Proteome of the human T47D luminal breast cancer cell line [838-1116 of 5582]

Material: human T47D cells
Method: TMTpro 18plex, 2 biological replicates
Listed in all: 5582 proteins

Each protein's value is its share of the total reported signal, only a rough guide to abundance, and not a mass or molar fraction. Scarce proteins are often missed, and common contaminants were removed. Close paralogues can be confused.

| Rank | Symbol | Name | Share (ppm) |
| --- | --- | --- | --- |
| 838 | MLEC | Malectin | 310 |
| 839 | NUP107 | Nuclear pore complex protein Nup107 | 310 |
| 840 | VWA8 | von Willebrand factor A domain-containing protein 8 | 300 |
| 841 | CHORDC1 | Cysteine and histidine-rich domain-containing protein 1 | 300 |
| 842 | TM7SF2 | Delta(14)-sterol reductase TM7SF2 | 300 |
| 843 | UBE4A | Ubiquitin conjugation factor E4 A | 300 |
| 844 | HECTD1 | E3 ubiquitin-protein ligase HECTD1 | 300 |
| 845 | ACAD9 | Complex I assembly factor ACAD9, mitochondrial | 300 |
| 846 | NAXE | NAD(P)H-hydrate epimerase | 300 |
| 847 | PTPRF | Receptor-type tyrosine-protein phosphatase F | 300 |
| 848 | BCAP31 | B-cell receptor-associated protein 31 | 300 |
| 849 | MCCC1 | Methylcrotonoyl-CoA carboxylase subunit alpha, mitochondrial | 300 |
| 850 | ATP6V1E1 | V-type proton ATPase subunit E 1 | 300 |
| 851 | URB2 | Unhealthy ribosome biogenesis protein 2 homolog | 300 |
| 852 | DARS2 | Aspartate--tRNA ligase, mitochondrial | 300 |
| 853 | PRRC2C | Protein PRRC2C | 300 |
| 854 | CAPN2 | Calpain-2 catalytic subunit | 300 |
| 855 | ALDH4A1 | Delta-1-pyrroline-5-carboxylate dehydrogenase, mitochondrial | 300 |
| 856 | ZFR | Zinc finger RNA-binding protein | 300 |
| 857 | YWHAQ | 14-3-3 protein theta | 300 |
| 858 | ATP5F1C | ATP synthase F(1) complex subunit gamma, mitochondrial | 300 |
| 859 | DERA | Deoxyribose-phosphate aldolase | 300 |
| 860 | NCAM2 | Neural cell adhesion molecule 2 | 300 |
| 861 | USP14 | Ubiquitin carboxyl-terminal hydrolase 14 | 300 |
| 862 | PTGR1 | Prostaglandin reductase 1 | 300 |
| 863 | SLTM | SAFB-like transcription modulator | 300 |
| 864 | HACD3 | Very-long-chain (3R)-3-hydroxyacyl-CoA dehydratase 3 | 300 |
| 865 | HNRNPA1L2 | Heterogeneous nuclear ribonucleoprotein A1-like 2 | 300 |
| 866 | ITGA2 | Integrin alpha-2 | 300 |
| 867 | RPL13A | Large ribosomal subunit protein uL13 | 300 |
| 868 | MRPL11 | Large ribosomal subunit protein uL11m | 300 |
| 869 | RPS8 | Small ribosomal subunit protein eS8 | 300 |
| 870 | OAT | Ornithine aminotransferase, mitochondrial | 300 |
| 871 | SET | Protein SET | 300 |
| 872 | TM9SF3 | Transmembrane 9 superfamily member 3 | 300 |
| 873 | XPO4 | Exportin-4 | 300 |
| 874 | CANT1 | Soluble calcium-activated nucleotidase 1 | 300 |
| 875 | PREP | Prolyl endopeptidase | 300 |
| 876 | YTHDC2 | 3'-5' RNA helicase YTHDC2 | 300 |
| 877 | RHOT1 | Mitochondrial Rho GTPase 1 | 300 |
| 878 | UBE2N | Ubiquitin-conjugating enzyme E2 N | 300 |
| 879 | PDZK1P1 | Putative PDZ domain-containing protein PDZK1P1 | 300 |
| 880 | DBNL | Drebrin-like protein | 300 |
| 881 | MTA2 | Metastasis-associated protein MTA2 | 290 |
| 882 | NCBP1 | Nuclear cap-binding protein subunit 1 | 290 |
| 883 | SMARCA1 | SWI/SNF-related matrix-associated actin-dependent regulator of chromatin subfamily A member 1 | 290 |
| 884 | UTP14A | U3 small nucleolar RNA-associated protein 14 homolog A | 290 |
| 885 | PLS1 | Plastin-1 | 290 |
| 886 | RAD23B | UV excision repair protein RAD23 homolog B | 290 |
| 887 | PMVK | Phosphomevalonate kinase | 290 |
| 888 | BPNT1 | 3'(2'),5'-bisphosphate nucleotidase 1 | 290 |
| 889 | CDK5 | Cyclin-dependent kinase 5 | 290 |
| 890 | CPNE3 | Copine-3 | 290 |
| 891 | BDH1 | D-beta-hydroxybutyrate dehydrogenase, mitochondrial | 290 |
| 892 | EHD4 | EH domain-containing protein 4 | 290 |
| 893 | SIN3A | Paired amphipathic helix protein Sin3a | 290 |
| 894 | PSMC6 | 26S proteasome regulatory subunit 10B | 290 |
| 895 | MRPS31 | Small ribosomal subunit protein mS31 | 290 |
| 896 | TPMT | Thiopurine S-methyltransferase | 290 |
| 897 | MTOR | Serine/threonine-protein kinase mTOR | 290 |
| 898 | VIPAS39 | Spermatogenesis-defective protein 39 homolog | 290 |
| 899 | SRRM2 | Serine/arginine repetitive matrix protein 2 | 290 |
| 900 | ACOX1 | Peroxisomal acyl-coenzyme A oxidase 1 | 290 |
| 901 | BCAT2 | Branched-chain-amino-acid aminotransferase, mitochondrial | 290 |
| 902 | KDM2A | Lysine-specific demethylase 2A | 290 |
| 903 | RPS5 | Small ribosomal subunit protein uS7 | 290 |
| 904 | COASY | Bifunctional coenzyme A synthase | 290 |
| 905 | CENPF | Centromere protein F | 290 |
| 906 | NUDT21 | Cleavage and polyadenylation specificity factor subunit 5 | 290 |
| 907 | MIF | Macrophage migration inhibitory factor | 290 |
| 908 | UBR1 | E3 ubiquitin-protein ligase UBR1 | 290 |
| 909 | PIK3C3 | Phosphatidylinositol 3-kinase catalytic subunit type 3 | 290 |
| 910 | PRMT1 | Protein arginine N-methyltransferase 1 | 290 |
| 911 | PREX1 | Phosphatidylinositol 3,4,5-trisphosphate-dependent Rac exchanger 1 protein | 290 |
| 912 | RPS7 | Small ribosomal subunit protein eS7 | 290 |
| 913 | SART3 | Spliceosome associated factor 3, U4/U6 recycling protein | 290 |
| 914 | ATAD2 | ATPase family AAA domain-containing protein 2 | 290 |
| 915 | ACSL3 | Fatty acid CoA ligase Acsl3 | 290 |
| 916 | RPTOR | Regulatory-associated protein of mTOR | 290 |
| 917 | GPD2 | Glycerol-3-phosphate dehydrogenase, mitochondrial | 290 |
| 918 | PMPCA | Mitochondrial-processing peptidase subunit alpha | 290 |
| 919 | NUCB1 | Nucleobindin-1 | 290 |
| 920 | XPO7 | Exportin-7 | 290 |
| 921 | PSMC5 | 26S proteasome regulatory subunit 8 | 290 |
| 922 | BLMH | Bleomycin hydrolase | 290 |
| 923 | HERC2 | E3 ubiquitin-protein ligase HERC2 | 290 |
| 924 | HNRNPA3 | Heterogeneous nuclear ribonucleoprotein A3 | 290 |
| 925 | SUCLG1 | Succinate--CoA ligase [ADP/GDP-forming] subunit alpha, mitochondrial | 290 |
| 926 | AP3M1 | AP-3 complex subunit mu-1 | 290 |
| 927 | RPL5 | Large ribosomal subunit protein uL18 | 290 |
| 928 | NUDC | Nuclear migration protein nudC | 280 |
| 929 | PRP4K | Serine/threonine-protein kinase PRP4 homolog | 280 |
| 930 | ANXA7 | Annexin A7 | 280 |
| 931 | GSS | Glutathione synthetase | 280 |
| 932 | CDC42BPB | Serine/threonine-protein kinase MRCK beta | 280 |
| 933 | HDGF | Hepatoma-derived growth factor | 280 |
| 934 | RCC2 | Protein RCC2 | 280 |
| 935 | AP2A2 | AP-2 complex subunit alpha-2 | 280 |
| 936 | REEP5 | Receptor expression-enhancing protein 5 | 280 |
| 937 | SLC25A1 | Tricarboxylate transport protein, mitochondrial | 280 |
| 938 | HMGN1 | Non-histone chromosomal protein HMG-14 | 280 |
| 939 | SF1 | Splicing factor 1 | 280 |
| 940 | NIT2 | Omega-amidase NIT2 | 280 |
| 941 | AKR1A1 | Aldo-keto reductase family 1 member A1 | 280 |
| 942 | PC | Pyruvate carboxylase, mitochondrial | 280 |
| 943 | SEPTIN2 | Septin-2 | 280 |
| 944 | CHAMP1 | Chromosome alignment-maintaining phosphoprotein 1 | 280 |
| 945 | SPTLC1 | Serine palmitoyltransferase 1 | 280 |
| 946 | MTCH2 | Mitochondrial carrier homolog 2 | 280 |
| 947 | CRYBG1 | Beta/gamma crystallin domain-containing protein 1 | 280 |
| 948 | ANLN | Anillin | 280 |
| 949 | PRKCD | Protein kinase C delta type | 280 |
| 950 | CPSF3 | Cleavage and polyadenylation specificity factor subunit 3 | 280 |
| 951 | GTPBP10 | GTP-binding protein 10 | 280 |
| 952 | UBE3A | Ubiquitin-protein ligase E3A | 280 |
| 953 | PRKAG1 | 5'-AMP-activated protein kinase subunit gamma-1 | 280 |
| 954 | SYNCRIP | Heterogeneous nuclear ribonucleoprotein Q | 280 |
| 955 | CDC5L | Cell division cycle 5-like protein | 280 |
| 956 | EIF4A1 | Eukaryotic initiation factor 4A-I | 280 |
| 957 | NSDHL | Sterol-4-alpha-carboxylate 3-dehydrogenase, decarboxylating | 280 |
| 958 | TIMM44 | Mitochondrial import inner membrane translocase subunit TIM44 | 280 |
| 959 | DYNC2H1 | Cytoplasmic dynein 2 heavy chain 1 | 280 |
| 960 | SMARCC2 | SWI/SNF complex subunit SMARCC2 | 280 |
| 961 | DDX10 | Probable ATP-dependent RNA helicase DDX10 | 280 |
| 962 | EXOC8 | Exocyst complex component 8 | 280 |
| 963 | COPS3 | COP9 signalosome complex subunit 3 | 280 |
| 964 | CLASP2 | CLIP-associating protein 2 | 280 |
| 965 | RPL17 | Large ribosomal subunit protein uL22 | 270 |
| 966 | RPP30 | Ribonuclease P protein subunit p30 | 270 |
| 967 | CYB5R1 | NADH-cytochrome b5 reductase 1 | 270 |
| 968 | EDF1 | Endothelial differentiation-related factor 1 | 270 |
| 969 | CTNNBL1 | Beta-catenin-like protein 1 | 270 |
| 970 | PSMA4 | Proteasome subunit alpha type-4 | 270 |
| 971 | VPS50 | Syndetin | 270 |
| 972 | TCAF1 | TRPM8 channel-associated factor 1 | 270 |
| 973 | APMAP | Adipocyte plasma membrane-associated protein | 270 |
| 974 | ACSL1 | Long-chain-fatty-acid--CoA ligase 1 | 270 |
| 975 | TCERG1 | Transcription elongation regulator 1 | 270 |
| 976 | LAP3 | Cytosol aminopeptidase | 270 |
| 977 | GFPT1 | Glutamine--fructose-6-phosphate aminotransferase [isomerizing] 1 | 270 |
| 978 | RTRAF | RNA transcription, translation and transport factor protein | 270 |
| 979 | TMPO | Lamina-associated polypeptide 2, isoform alpha | 270 |
| 980 | CAPRIN1 | Caprin-1 | 270 |
| 981 | ERO1A | ERO1-like protein alpha | 270 |
| 982 | DRG1 | Developmentally-regulated GTP-binding protein 1 | 270 |
| 983 | RAB21 | Ras-related protein Rab-21 | 270 |
| 984 | RRP1B | Ribosomal RNA processing protein 1 homolog B | 270 |
| 985 | COMT | Catechol O-methyltransferase | 270 |
| 986 | NF1 | Neurofibromin | 270 |
| 987 | EIF3F | Eukaryotic translation initiation factor 3 subunit F | 270 |
| 988 | VPS41 | Vacuolar protein sorting-associated protein 41 homolog | 270 |
| 989 | USP10 | Ubiquitin carboxyl-terminal hydrolase 10 | 270 |
| 990 | NOP58 | Nucleolar protein 58 | 270 |
| 991 | PSMD14 | 26S proteasome non-ATPase regulatory subunit 14 | 270 |
| 992 | RPS6 | Small ribosomal subunit protein eS6 | 270 |
| 993 | PSMA7 | Proteasome subunit alpha type-7 | 270 |
| 994 | DDX50 | ATP-dependent RNA helicase DDX50 | 270 |
| 995 | OSBP | Oxysterol-binding protein 1 | 270 |
| 996 | LMAN2 | Vesicular integral-membrane protein VIP36 | 270 |
| 997 | PSMC4 | 26S proteasome regulatory subunit 6B | 270 |
| 998 | NDC1 | Nucleoporin NDC1 | 270 |
| 999 | PRKAR2A | cAMP-dependent protein kinase type II-alpha regulatory subunit | 270 |
| 1000 | FDFT1 | Squalene synthase | 270 |
| 1001 | DDX41 | Probable ATP-dependent RNA helicase DDX41 | 270 |
| 1002 | COG7 | Conserved oligomeric Golgi complex subunit 7 | 270 |
| 1003 | BLVRB | Flavin reductase (NADPH) | 270 |
| 1004 | PACS1 | Phosphofurin acidic cluster sorting protein 1 | 270 |
| 1005 | DLST | Dihydrolipoyllysine-residue succinyltransferase component of 2-oxoglutarate dehydrogenase complex, mitochondrial | 270 |
| 1006 | RBM34 | RNA-binding protein 34 | 270 |
| 1007 | OXSR1 | Serine/threonine-protein kinase OSR1 | 260 |
| 1008 | RPL15 | Large ribosomal subunit protein eL15 | 260 |
| 1009 | UBE3B | Ubiquitin-protein ligase E3B | 260 |
| 1010 | SUCLA2 | Succinate--CoA ligase [ADP-forming] subunit beta, mitochondrial | 260 |
| 1011 | NAA25 | N-alpha-acetyltransferase 25, NatB auxiliary subunit | 260 |
| 1012 | RFC5 | Replication factor C subunit 5 | 260 |
| 1013 | IDI1 | Isopentenyl-diphosphate Delta-isomerase 1 | 260 |
| 1014 | MYO18A | Unconventional myosin-XVIIIa | 260 |
| 1015 | COPS5 | COP9 signalosome complex subunit 5 | 260 |
| 1016 | TBL3 | Transducin beta-like protein 3 | 260 |
| 1017 | CSTF3 | Cleavage stimulation factor subunit 3 | 260 |
| 1018 | THADA | tRNA (32-2'-O)-methyltransferase regulator THADA | 260 |
| 1019 | RPL23A | Large ribosomal subunit protein uL23 | 260 |
| 1020 | GYS1 | Glycogen [starch] synthase, muscle | 260 |
| 1021 | ARHGAP35 | Rho GTPase-activating protein 35 | 260 |
| 1022 | SUMF2 | Inactive C-alpha-formylglycine-generating enzyme 2 | 260 |
| 1023 | ABCF3 | ATP-binding cassette sub-family F member 3 | 260 |
| 1024 | DDX54 | ATP-dependent RNA helicase DDX54 | 260 |
| 1025 | CASK | Peripheral plasma membrane protein CASK | 260 |
| 1026 | DAP3 | Small ribosomal subunit protein mS29 | 260 |
| 1027 | SSH3 | Protein phosphatase Slingshot homolog 3 | 260 |
| 1028 | EBNA1BP2 | Probable rRNA-processing protein EBP2 | 260 |
| 1029 | CDK5RAP3 | CDK5 regulatory subunit-associated protein 3 | 260 |
| 1030 | PIP4K2C | Phosphatidylinositol 5-phosphate 4-kinase type-2 gamma | 260 |
| 1031 | VIRMA | Protein virilizer homolog | 260 |
| 1032 | KDM1A | Lysine-specific histone demethylase 1A | 260 |
| 1033 | COPS4 | COP9 signalosome complex subunit 4 | 260 |
| 1034 | TUBA1C | Tubulin alpha-1C chain | 260 |
| 1035 | IDH3B | Isocitrate dehydrogenase [NAD] subunit beta, mitochondrial | 260 |
| 1036 | RPS18 | Small ribosomal subunit protein uS13 | 260 |
| 1037 | MFSD10 | Major facilitator superfamily domain-containing protein 10 | 260 |
| 1038 | SCYL1 | N-terminal kinase-like protein | 260 |
| 1039 | ANXA4 | Annexin A4 | 260 |
| 1040 | STAG2 | Cohesin subunit SA-2 | 260 |
| 1041 | CRYZ | Quinone oxidoreductase | 260 |
| 1042 | DHX8 | ATP-dependent RNA helicase DHX8 | 260 |
| 1043 | ALCAM | CD166 antigen | 260 |
| 1044 | ERI3 | ERI1 exoribonuclease 3 | 260 |
| 1045 | RDH11 | Retinol dehydrogenase 11 | 260 |
| 1046 | DDX52 | Probable ATP-dependent RNA helicase DDX52 | 260 |
| 1047 | SON | Protein SON | 260 |
| 1048 | PYCR1 | Pyrroline-5-carboxylate reductase 1, mitochondrial | 260 |
| 1049 | FLAD1 | FAD synthase | 260 |
| 1050 | ZC3H11A | Zinc finger CCCH domain-containing protein 11A | 260 |
| 1051 | RBM27 | RNA-binding protein 27 | 260 |
| 1052 | UTP15 | U3 small nucleolar RNA-associated protein 15 homolog | 260 |
| 1053 | ABCD3 | ATP-binding cassette sub-family D member 3 | 260 |
| 1054 | LSS | Lanosterol synthase | 260 |
| 1055 | PGR | Progesterone receptor | 260 |
| 1056 | EED | Polycomb protein EED | 260 |
| 1057 | RALY | RNA-binding protein Raly | 260 |
| 1058 | PDIA6 | Protein disulfide-isomerase A6 | 260 |
| 1059 | GNAS | Guanine nucleotide-binding protein G(s) subunit alpha isoforms XLas | 260 |
| 1060 | UBE3C | Ubiquitin-protein ligase E3C | 260 |
| 1061 | FLOT1 | Flotillin-1 | 260 |
| 1062 | LEMD3 | Inner nuclear membrane protein Man1 | 260 |
| 1063 | NBAS | NBAS subunit of NRZ tethering complex | 250 |
| 1064 | FRYL | Protein furry homolog-like | 250 |
| 1065 | DCTPP1 | dCTP pyrophosphatase 1 | 250 |
| 1066 | KIFBP | KIF-binding protein | 250 |
| 1067 | EIF4A2 | Eukaryotic initiation factor 4A-II | 250 |
| 1068 | ATM | Serine-protein kinase ATM | 250 |
| 1069 | UCHL5 | Ubiquitin carboxyl-terminal hydrolase isozyme L5 | 250 |
| 1070 | UQCRFS1 | Cytochrome b-c1 complex subunit Rieske, mitochondrial | 250 |
| 1071 | FAM3C | Protein FAM3C | 250 |
| 1072 | TK1 | Thymidine kinase, cytosolic | 250 |
| 1073 | SNX6 | Sorting nexin-6 | 250 |
| 1074 | ECT2 | Protein ECT2 | 250 |
| 1075 | PPP4R3A | Serine/threonine-protein phosphatase 4 regulatory subunit 3A | 250 |
| 1076 | SNW1 | SNW domain-containing protein 1 | 250 |
| 1077 | RFC2 | Replication factor C subunit 2 | 250 |
| 1078 | AGK | Acylglycerol kinase, mitochondrial | 250 |
| 1079 | UBE2I | SUMO-conjugating enzyme UBC9 | 250 |
| 1080 | PTK7 | Inactive tyrosine-protein kinase 7 | 250 |
| 1081 | ZMPSTE24 | CAAX prenyl protease 1 homolog | 250 |
| 1082 | H2BC20P | Putative histone H2B type 2-C | 250 |
| 1083 | BRIX1 | Ribosome biogenesis protein BRX1 homolog | 250 |
| 1084 | PFAS | Phosphoribosylformylglycinamidine synthase | 250 |
| 1085 | LLGL2 | LLGL scribble cell polarity complex component 2 | 250 |
| 1086 | ZC3H15 | Zinc finger CCCH domain-containing protein 15 | 250 |
| 1087 | GLOD4 | Glyoxalase domain-containing protein 4 | 250 |
| 1088 | NDRG3 | Protein NDRG3 | 250 |
| 1089 | MANBA | Beta-mannosidase | 250 |
| 1090 | MOCS3 | Adenylyltransferase and sulfurtransferase MOCS3 | 250 |
| 1091 | SCARB1 | Scavenger receptor class B member 1 | 250 |
| 1092 | GNL3L | Guanine nucleotide-binding protein-like 3-like protein | 250 |
| 1093 | KYNU | Kynureninase | 250 |
| 1094 | EXOC3 | Exocyst complex component 3 | 250 |
| 1095 | HLTF | Helicase-like transcription factor | 250 |
| 1096 | GSTM2 | Glutathione S-transferase Mu 2 | 250 |
| 1097 | SH3BGRL | Adapter SH3BGRL | 250 |
| 1098 | ANP32B | Acidic leucine-rich nuclear phosphoprotein 32 family member B | 250 |
| 1099 | NDUFV1 | NADH dehydrogenase [ubiquinone] flavoprotein 1, mitochondrial | 250 |
| 1100 | ILVBL | 2-hydroxyacyl-CoA lyase 2 | 250 |
| 1101 | POR | NADPH--cytochrome P450 reductase | 250 |
| 1102 | RPS17 | Small ribosomal subunit protein eS17 | 250 |
| 1103 | PDE12 | 2',5'-phosphodiesterase 12 | 250 |
| 1104 | PSMD6 | 26S proteasome non-ATPase regulatory subunit 6 | 250 |
| 1105 | DICER1 | Endoribonuclease Dicer | 250 |
| 1106 | CAPZB | F-actin-capping protein subunit beta | 250 |
| 1107 | UAP1L1 | UDP-N-acetylhexosamine pyrophosphorylase-like protein 1 | 250 |
| 1108 | ZW10 | Centromere/kinetochore protein zw10 homolog | 250 |
| 1109 | INTS7 | Integrator complex subunit 7 | 250 |
| 1110 | OSTF1 | Osteoclast-stimulating factor 1 | 250 |
| 1111 | PRMT5 | Protein arginine N-methyltransferase 5 | 250 |
| 1112 | TXNL1 | Thioredoxin-like protein 1 | 250 |
| 1113 | RPL18A | Large ribosomal subunit protein eL20 | 250 |
| 1114 | CAPNS1 | Calpain small subunit 1 | 250 |
| 1115 | PNN | Pinin | 250 |
| 1116 | MYO19 | Unconventional myosin-XIX | 250 |